**5-Hydroxynorvaline**

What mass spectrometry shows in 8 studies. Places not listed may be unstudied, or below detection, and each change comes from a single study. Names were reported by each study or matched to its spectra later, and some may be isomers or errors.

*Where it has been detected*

leaf (Arabidopsis thaliana) — 1 study
seedling shoots (Arabidopsis thaliana) — 1 study
blood plasma (Bos taurus) — 1 study
uterine fluid (Bos taurus) — 1 study
blood serum (Homo sapiens) — 1 study
juvenile (Metacarcinus magister) — 1 study
whole plant (Oryza sativa) — 1 study
seed (Vigna unguiculata) — 1 study

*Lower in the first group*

germinated 24 h (30 °C, 6 h light, 110% water) vs soaked 5 h [seeds of cowpea (Vigna unguiculata)]: 2.6× (n=3)
PXO99 lacking raxST infection vs mock, in plants with Xa21 [rice Oryza sativa Japonica cultivar Taipei 309 plants carrying the Xa21 transgene]: 8.5× (n=6)